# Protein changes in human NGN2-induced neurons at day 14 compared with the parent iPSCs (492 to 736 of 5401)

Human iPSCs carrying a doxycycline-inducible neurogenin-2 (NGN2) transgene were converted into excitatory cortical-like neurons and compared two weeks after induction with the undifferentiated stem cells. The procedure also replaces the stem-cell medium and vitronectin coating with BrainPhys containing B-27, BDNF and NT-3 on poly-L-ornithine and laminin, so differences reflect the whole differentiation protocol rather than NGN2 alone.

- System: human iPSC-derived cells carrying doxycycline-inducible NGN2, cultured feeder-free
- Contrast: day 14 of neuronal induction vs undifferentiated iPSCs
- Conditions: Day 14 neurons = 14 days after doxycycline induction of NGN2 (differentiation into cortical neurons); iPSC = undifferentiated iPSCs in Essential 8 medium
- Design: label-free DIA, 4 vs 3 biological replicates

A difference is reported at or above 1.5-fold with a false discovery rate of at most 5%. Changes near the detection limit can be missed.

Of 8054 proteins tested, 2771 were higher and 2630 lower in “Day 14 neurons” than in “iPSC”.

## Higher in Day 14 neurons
- Receptor expression-enhancing protein 2 (REEP2)  15-fold, 4/4 agree
- Cell adhesion molecule 4 (CADM4)  15-fold, 4/4 agree
- Cytoglobin (CYGB)  15-fold, 4/4 agree
- Monoacylglycerol lipase ABHD6 (ABHD6)  15-fold, 4/4 agree
- C-Jun-amino-terminal kinase-interacting protein 3 (MAPK8IP3)  15-fold, 4/4 agree
- Serine/threonine-protein phosphatase 2B catalytic subunit gamma isoform (PPP3CC)  14-fold, 4/4 agree
- G protein-regulated inducer of neurite outgrowth 1 (GPRIN1)  14-fold, 4/4 agree
- Adhesion G protein-coupled receptor L3 (ADGRL3)  14-fold, 4/4 agree
- Protein C19orf12 (C19orf12)  14-fold, 3/3 agree
- Signal peptide, CUB and EGF-like domain-containing protein 3 (SCUBE3)  14-fold, 4/4 agree
- Protein phosphatase 1E (PPM1E)  14-fold, 4/4 agree
- Dual specificity calcium/calmodulin-dependent 3',5'-cyclic nucleotide phosphodiesterase 1B (PDE1B)  14-fold, 4/4 agree
- Long-chain-fatty-acid--CoA ligase 1 (ACSL1)  14-fold, 4/4 agree
- Actin filament-associated protein 1 (AFAP1)  14-fold, 4/4 agree
- Neuronal growth regulator 1 (NEGR1)  14-fold, 4/4 agree
- Ras-related protein Rab-3C (RAB3C)  14-fold, 4/4 agree
- Peptidyl-glycine alpha-amidating monooxygenase (PAM)  14-fold, 4/4 agree
- Vesicle-associated membrane protein 1 (VAMP1)  14-fold, 4/4 agree
- Protein NipSnap homolog 3A (NIPSNAP3A)  14-fold, 4/4 agree
- Immunoglobulin superfamily containing leucine-rich repeat protein 2 (ISLR2)  13-fold, 4/4 agree
- Proto-oncogene tyrosine-protein kinase receptor Ret (RET)  13-fold, 4/4 agree
- Sodium-dependent neutral amino acid transporter B(0)AT2 (SLC6A15)  13-fold, 4/4 agree
- CD166 antigen (ALCAM)  13-fold, 4/4 agree
- Importin subunit alpha-6 (KPNA5)  13-fold, 4/4 agree
- Ankyrin-2 (ANK2)  13-fold, 4/4 agree
- Phenazine biosynthesis-like domain-containing protein (PBLD)  13-fold, 4/4 agree
- CD99 antigen-like protein 2 (CD99L2)  13-fold, 4/4 agree
- Coronin-2B (CORO2B)  13-fold, 4/4 agree
- Fatty acid-binding protein, brain (FABP7)  13-fold, 4/4 agree
- Ras-related protein Rab-39B (RAB39B)  13-fold, 4/4 agree
- RUN and FYVE domain-containing protein 2 (RUFY2)  12-fold, 4/4 agree
- Protein tyrosine phosphatase type IVA 1 (PTP4A1)  12-fold, 4/4 agree
- Microtubule-associated protein RP/EB family member 2 (MAPRE2)  12-fold, 4/4 agree
- Glutathione S-transferase A4 (GSTA4)  12-fold, 4/4 agree
- RNA-binding protein Nova-1 (NOVA1)  12-fold, 4/4 agree
- Cadherin EGF LAG seven-pass G-type receptor 3 (CELSR3)  12-fold, 4/4 agree
- Serine/threonine-protein kinase BRSK2 (BRSK2)  12-fold, 4/4 agree
- SH3 and multiple ankyrin repeat domains protein 3 (SHANK3)  12-fold, 3/3 agree
- Double-stranded RNA-specific editase 1 (ADARB1)  12-fold, 4/4 agree
- Kinesin-like protein KIF21B (KIF21B)  12-fold, 4/4 agree
- Reticulon-4 (RTN4)  12-fold, 4/4 agree
- PRA1 family protein 2 (PRAF2)  12-fold, 4/4 agree
- Fidgetin-like protein 2 (FIGNL2)  12-fold, 4/4 agree
- Gasdermin-E (GSDME)  12-fold, 4/4 agree
- Synapsin-2 (SYN2)  11-fold, 4/4 agree
- Adenylate kinase isoenzyme 1 (AK1)  11-fold, 4/4 agree
- Kinesin-associated protein 3 (KIFAP3)  11-fold, 4/4 agree
- Voltage-gated potassium channel subunit beta-2 (KCNAB2)  11-fold, 4/4 agree
- PH and SEC7 domain-containing protein 3 (PSD3)  11-fold, 4/4 agree
- Lipase maturation factor 1 (LMF1)  11-fold, 4/4 agree
- Carnitine O-acetyltransferase (CRAT)  11-fold, 4/4 agree
- Secretory carrier-associated membrane protein 5 (SCAMP5)  11-fold, 4/4 agree
- FERM domain-containing protein 4A (FRMD4A)  11-fold, 4/4 agree
- Ciliary neurotrophic factor receptor subunit alpha (CNTFR)  11-fold, 4/4 agree
- Cytoplasmic polyadenylation element-binding protein 4 (CPEB4)  11-fold, 4/4 agree
- DnaJ homolog subfamily B member 2 (DNAJB2)  11-fold, 4/4 agree
- ATP-dependent (S)-NAD(P)H-hydrate dehydratase (NAXD)  11-fold, 4/4 agree
- Teneurin-4 (TENM4)  10-fold, 4/4 agree
- Rho family-interacting cell polarization regulator 1 (RIPOR1)  10-fold, 4/4 agree
- Tetraspanin-3 (TSPAN3)  10-fold, 4/4 agree
- Dihydropyrimidinase-related protein 1 (CRMP1)  10-fold, 4/4 agree

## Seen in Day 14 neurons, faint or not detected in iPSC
- Protein sidekick-1 (SDK1)  4/4 replicates
- Neurexin-3 (NRXN3)  4/4 replicates
- Phospholipid-transporting ATPase IB (ATP8A2)  4/4 replicates
- Sodium channel regulatory subunit beta-3 (SCN3B)  4/4 replicates
- Cartilage intermediate layer protein 2 (CILP2)  4/4 replicates
- Contactin-associated protein-like 5 (CNTNAP5)  4/4 replicates
- GTP-binding protein Di-Ras2 (DIRAS2)  4/4 replicates
- G protein-regulated inducer of neurite outgrowth 3 (GPRIN3)  4/4 replicates
- Thrombospondin type-1 domain-containing protein 7A (THSD7A)  4/4 replicates
- Inositol polyphosphate 1-phosphatase (INPP1)  4/4 replicates
- Protein dispatched homolog 2 (DISP2)  4/4 replicates
- Neurocalcin-delta (NCALD)  4/4 replicates
- Ras-related protein Rab-2B (RAB2B)  4/4 replicates
- Serine/threonine-protein kinase DCLK2 (DCLK2)  4/4 replicates
- Protein furry homolog (FRY)  4/4 replicates
- Cerebellin-1 (CBLN1)  4/4 replicates
- Netrin receptor DCC (DCC)  4/4 replicates
- Tectonin beta-propeller repeat-containing protein 1 (TECPR1)  4/4 replicates
- Uridine diphosphate glucose pyrophosphatase NUDT14 (NUDT14)  4/4 replicates
- Leucine-rich repeat LGI family member 2 (LGI2)  4/4 replicates
- Acid-sensing ion channel 1 (ASIC1)  4/4 replicates
- MAP7 domain-containing protein 2 (MAP7D2)  4/4 replicates
- Protocadherin-9 (PCDH9)  4/4 replicates
- Semaphorin-3C (SEMA3C)  4/4 replicates
- Protein FAM171B (FAM171B)  4/4 replicates
- Liprin-alpha-2 (PPFIA2)  4/4 replicates
- Serine/threonine-protein kinase PAK 5 (PAK5)  4/4 replicates
- SH2 domain-containing protein 3C (SH2D3C)  4/4 replicates
- Neurotrophin-3 (NTF3)  4/4 replicates
- LIM and calponin homology domains-containing protein 1 (LIMCH1)  4/4 replicates
- Protein arginine N-methyltransferase 8 (PRMT8)  4/4 replicates
- Ankyrin repeat domain-containing protein 13D (ANKRD13D)  4/4 replicates
- Neurocan core protein (NCAN)  4/4 replicates
- Homeobox protein unc-4 homolog (UNCX)  4/4 replicates
- Plasma membrane calcium-transporting ATPase 3 (ATP2B3)  4/4 replicates
- F-box/LRR-repeat protein 16 (FBXL16)  4/4 replicates
- Nucleosome assembly protein 1-like 5 (NAP1L5)  4/4 replicates
- Reticulon-4 receptor-like 1 (RTN4RL1)  4/4 replicates
- GTP-binding protein REM 2 (REM2)  4/4 replicates
- Nebulette (NEBL)  4/4 replicates
- Potassium voltage-gated channel subfamily A member 2 (KCNA2)  4/4 replicates
- Acetylcholinesterase (ACHE)  4/4 replicates
- Gamma-aminobutyric acid type B receptor subunit 1 (GABBR1)  4/4 replicates
- Trophoblast glycoprotein-like (TPBGL)  4/4 replicates
- Palmitoyltransferase ZDHHC6 (ZDHHC6)  4/4 replicates
- Protocadherin-7 (PCDH7)  4/4 replicates
- Copine-4 (CPNE4)  4/4 replicates
- Fructose-bisphosphate aldolase B (ALDOB)  4/4 replicates
- Arf-GAP with dual PH domain-containing protein 1 (ADAP1)  4/4 replicates
- MAGUK p55 subfamily member 3 (MPP3)  4/4 replicates
- Potassium voltage-gated channel subfamily B member 1 (KCNB1)  4/4 replicates
- Solute carrier family 22 member 15 (SLC22A15)  4/4 replicates
- Vesicular glutamate transporter 2 (SLC17A6)  4/4 replicates
- Transmembrane and coiled-coil domain protein 3 (TMCC3)  4/4 replicates
- Calcium uptake protein 3, mitochondrial (MICU3)  4/4 replicates
- Disintegrin and metalloproteinase domain-containing protein 22 (ADAM22)  4/4 replicates
- cAMP and cAMP-inhibited cGMP 3',5'-cyclic phosphodiesterase 10A (PDE10A)  4/4 replicates
- Contactin-5 (CNTN5)  4/4 replicates
- ADP-ribosylation factor-like protein 10 (ARL10)  4/4 replicates
- Guanine nucleotide-binding protein G(olf) subunit alpha (GNAL)  4/4 replicates
- Microsomal triglyceride transfer protein large subunit (MTTP)  4/4 replicates

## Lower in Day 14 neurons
- Peroxisomal sarcosine oxidase (PIPOX)  7.1-fold, 4/4 agree
- Ras-related protein Rab-34 (RAB34)  7.1-fold, 4/4 agree
- Cdc42-interacting protein 4 (TRIP10)  7.1-fold, 4/4 agree
- Protein S100-A11 (S100A11)  7-fold, 4/4 agree
- Cyclin-dependent kinases regulatory subunit 1 (CKS1B)  6.9-fold, 3/3 agree
- G2 and S phase-expressed protein 1 (GTSE1)  6.9-fold, 2/2 agree
- TIMELESS-interacting protein (TIPIN)  6.9-fold, 4/4 agree
- Cationic amino acid transporter 3 (SLC7A3)  6.9-fold, 3/3 agree
- Visinin-like protein 1 (VSNL1)  6.9-fold, 4/4 agree
- E3 ubiquitin-protein ligase UHRF1 (UHRF1)  6.9-fold, 4/4 agree
- Receptor-type tyrosine-protein phosphatase kappa (PTPRK)  6.9-fold, 4/4 agree
- Protein ECT2 (ECT2)  6.8-fold, 4/4 agree
- Metal cation symporter ZIP14 (SLC39A14)  6.8-fold, 4/4 agree
- Cyclin-dependent kinases regulatory subunit 2 (CKS2)  6.8-fold, 4/4 agree
- Neurogenic locus notch homolog protein 1 (NOTCH1)  6.8-fold, 4/4 agree
- Insulin-like growth factor-binding protein 2 (IGFBP2)  6.8-fold, 4/4 agree
- Phosphatidylinositol 3,4,5-trisphosphate-dependent Rac exchanger 2 protein (PREX2)  6.7-fold, 4/4 agree
- Inactive tyrosine-protein kinase transmembrane receptor ROR1 (ROR1)  6.7-fold, 4/4 agree
- Protein PIMREG (PIMREG)  6.7-fold, 2/2 agree
- Alpha-mannosidase 2 (MAN2A1)  6.7-fold, 4/4 agree
- Nucleolar RNA helicase 2 (DDX21)  6.7-fold, 4/4 agree
- Prostacyclin synthase (PTGIS)  6.6-fold, 4/4 agree
- Four and a half LIM domains protein 2 (FHL2)  6.6-fold, 2/2 agree
- Fibulin-1 (FBLN1)  6.6-fold, 4/4 agree
- E3 ubiquitin-protein ligase RAD18 (RAD18)  6.6-fold, 4/4 agree
- NADH-cytochrome b5 reductase 2 (CYB5R2)  6.5-fold, 4/4 agree
- Thiol S-methyltransferase TMT1A (TMT1A)  6.5-fold, 4/4 agree
- Kinesin-like protein KIF14 (KIF14)  6.5-fold, 4/4 agree
- Cell growth-regulating nucleolar protein (LYAR)  6.4-fold, 4/4 agree
- CD9 antigen (CD9)  6.4-fold, 4/4 agree
- Transcription termination factor 2 (TTF2)  6.4-fold, 4/4 agree
- Fibronectin (FN1)  6.4-fold, 4/4 agree
- Dehydrodolichyl diphosphate synthase complex subunit DHDDS (DHDDS)  6.4-fold, 3/3 agree
- Nucleoplasmin-3 (NPM3)  6.4-fold, 4/4 agree
- tRNA (cytosine(38)-C(5))-methyltransferase (TRDMT1)  6.4-fold, 2/2 agree
- Extracellular matrix organizing protein FRAS1 (FRAS1)  6.4-fold, 4/4 agree
- Na(+)/H(+) exchange regulatory cofactor NHE-RF1 (NHERF1)  6.3-fold, 4/4 agree
- Coiled-coil domain-containing protein 86 (CCDC86)  6.3-fold, 4/4 agree
- Twisted gastrulation protein homolog 1 (TWSG1)  6.3-fold, 4/4 agree
- Cytochrome P450 2S1 (CYP2S1)  6.3-fold, 4/4 agree
- Ubiquinol-cytochrome-c reductase complex assembly factor 3 (UQCC3)  6.2-fold, 3/3 agree
- Chromobox protein homolog 2 (CBX2)  6.2-fold, 4/4 agree
- M-phase-specific PLK1-interacting protein (MPLKIP)  6.2-fold, 2/2 agree
- Ribonuclease H2 subunit C (RNASEH2C)  6.2-fold, 3/3 agree
- Alkaline phosphatase, tissue-nonspecific isozyme (ALPL)  6.1-fold, 4/4 agree
- Talin-1 (TLN1)  6.1-fold, 4/4 agree
- Glycoprotein-N-acetylgalactosamine 3-beta-galactosyltransferase 1 (C1GALT1)  6-fold, 4/4 agree
- Kinesin-like protein KIF23 (KIF23)  6-fold, 4/4 agree
- Cyclin-dependent kinase 4 (CDK4)  6-fold, 4/4 agree
- Filamin-B (FLNB)  6-fold, 4/4 agree
- Transmembrane protein 35B (TMEM35B)  6-fold, 2/2 agree
- PR domain zinc finger protein 14 (PRDM14)  6-fold, 4/4 agree
- Protein LTV1 homolog (LTV1)  6-fold, 4/4 agree
- Nexilin (NEXN)  5.9-fold, 3/3 agree
- Tyrosine-protein kinase Lyn (LYN)  5.9-fold, 4/4 agree
- Uveal autoantigen with coiled-coil domains and ankyrin repeats (UACA)  5.9-fold, 4/4 agree
- MAP7 domain-containing protein 3 (MAP7D3)  5.9-fold, 3/3 agree
- Ubiquitin carboxyl-terminal hydrolase 28 (USP28)  5.9-fold, 4/4 agree
- Adaptin ear-binding coat-associated protein 2 (NECAP2)  5.9-fold, 4/4 agree
- Nucleolar protein 16 (NOP16)  5.9-fold, 4/4 agree
- Zinc finger protein 185 (ZNF185)  5.8-fold, 3/3 agree
- Integrin alpha-6 (ITGA6)  5.8-fold, 4/4 agree

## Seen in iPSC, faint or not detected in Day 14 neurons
- Palmitoyltransferase ZDHHC12 (ZDHHC12)  3/3 replicates
- Transcobalamin-2 (TCN2)  3/3 replicates
- PDZ and LIM domain protein 2 (PDLIM2)  3/3 replicates
- Fructose-1,6-bisphosphatase 1 (FBP1)  3/3 replicates
- Tripartite motif-containing protein 5 (TRIM5)  3/3 replicates
- Cell division control protein 6 homolog (CDC6)  3/3 replicates
- Beta-1,4-galactosyltransferase 6 (B4GALT6)  3/3 replicates
- UDP-glucuronosyltransferase 3A2 (UGT3A2)  3/3 replicates
- Hepatocyte nuclear factor 3-beta (FOXA2)  3/3 replicates
- Scavenger receptor class F member 2 (SCARF2)  3/3 replicates
- Retinoic acid receptor responder protein 2 (RARRES2)  3/3 replicates
- Tight junction-associated protein 1 (TJAP1)  3/3 replicates
- KN motif and ankyrin repeat domain-containing protein 1 (KANK1)  3/3 replicates
- Tensin-3 (TNS3)  3/3 replicates
- Carbonyl reductase [NADPH] 3 (CBR3)  3/3 replicates
- Homeobox protein NANOG (NANOG)  3/3 replicates
- S-adenosylmethionine decarboxylase proenzyme (AMD1)  3/3 replicates
- Proline-rich AKT1 substrate 1 (AKT1S1)  3/3 replicates
- Protein downstream neighbor of Son (DONSON)  3/3 replicates
- Dermatan-sulfate epimerase (DSE)  3/3 replicates
- BRCA1-associated RING domain protein 1 (BARD1)  3/3 replicates
- Centromere protein T (CENPT)  3/3 replicates
- Cyclic AMP-dependent transcription factor ATF-7 (ATF7)  3/3 replicates
- Collagen alpha-1(XXIII) chain (COL23A1)  3/3 replicates
- Zinc finger protein 649 (ZNF649)  3/3 replicates
- Testis-specific Y-encoded-like protein 2 (TSPYL2)  3/3 replicates
- Origin recognition complex subunit 1 (ORC1)  3/3 replicates
- Serine protease FAM111B (FAM111B)  3/3 replicates
- Centromere protein Q (CENPQ)  3/3 replicates
- Tyrosine-protein kinase Lck (LCK)  3/3 replicates
- Tetratricopeptide repeat protein 31 (TTC31)  3/3 replicates
- WW domain-binding protein 4 (WBP4)  3/3 replicates
- Zinc finger and SCAN domain-containing protein 10 (ZSCAN10)  3/3 replicates
- Protein-tyrosine sulfotransferase 2 (TPST2)  3/3 replicates
- EH domain-containing protein 2 (EHD2)  3/3 replicates
- Ras-related protein Rab-19 (RAB19)  3/3 replicates
- Liprin-beta-2 (PPFIBP2)  3/3 replicates
- E3 ubiquitin-protein ligase RFWD3 (RFWD3)  3/3 replicates
- Zinc finger protein 496 (ZNF496)  3/3 replicates
- Protein mono-ADP-ribosyltransferase PARP14 (PARP14)  3/3 replicates
- Zinc finger protein 830 (ZNF830)  3/3 replicates
- Beta-galactosidase-1-like protein 3 (GLB1L3)  3/3 replicates
- Neuroepithelial cell-transforming gene 1 protein (NET1)  3/3 replicates
- F-box/WD repeat-containing protein 4 (FBXW4)  3/3 replicates
- N-acetyltransferase ESCO2 (ESCO2)  3/3 replicates
- Transcription factor E2-alpha (TCF3)  3/3 replicates
- E3 ubiquitin-protein ligase FANCL (FANCL)  3/3 replicates
- Uncharacterized protein C6orf132 (C6orf132)  3/3 replicates
- PI-PLC X domain-containing protein 1 (PLCXD1)  3/3 replicates
- Protein MCM10 homolog (MCM10)  3/3 replicates
- Transcriptional-regulating factor 1 (TRERF1)  3/3 replicates
- Protein FAM83G (FAM83G)  3/3 replicates
- Centrosomal protein of 55 kDa (CEP55)  3/3 replicates
- Cyclin-dependent kinase 18 (CDK18)  3/3 replicates
- Growth hormone-regulated TBC protein 1 (GRTP1)  3/3 replicates
- Retinoblastoma-like protein 1 (RBL1)  3/3 replicates
- RE1-silencing transcription factor (REST)  3/3 replicates
- Synaptojanin-2 (SYNJ2)  3/3 replicates
- Leucine-rich repeat protein 1 (LRR1)  3/3 replicates
- Epoxide hydrolase 3 (EPHX3)  3/3 replicates
- Mdm2-binding protein (MTBP)  3/3 replicates